NCU06290 (Thiaminase-2/PQQC domain-containing protein) in Neurospora crassa

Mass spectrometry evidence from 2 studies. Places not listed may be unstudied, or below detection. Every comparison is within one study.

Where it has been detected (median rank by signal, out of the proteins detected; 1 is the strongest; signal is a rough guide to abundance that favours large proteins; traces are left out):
* conidia | #1200 of 3600 (1 study)
* cultured cells | #1200 of 3600 (1 study)
* mycelium | #2100 of 3600 (1 study)